== shy1 – Cytochrome oxidase assembly protein shy1 in Schizosaccharomyces pombe ==

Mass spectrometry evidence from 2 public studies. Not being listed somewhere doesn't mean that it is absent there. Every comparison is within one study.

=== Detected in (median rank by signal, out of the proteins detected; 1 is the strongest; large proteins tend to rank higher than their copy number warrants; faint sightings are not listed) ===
- cultured cells	#2100 of 3600 (1 study)

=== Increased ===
- Schizosaccharomyces pombe whole-cell lysates; phosphate-free medium for 4 h vs before starvation: 1.4-fold
- Schizosaccharomyces pombe whole-cell lysates; phosphate-free medium for 8 h vs before starvation: 1.7-fold
- Schizosaccharomyces pombe whole-cell lysates; phosphate-free medium for 12 h vs before starvation: 1.8-fold
- Schizosaccharomyces pombe whole-cell lysates; phosphate-free medium for 24 h vs before starvation: 2.2-fold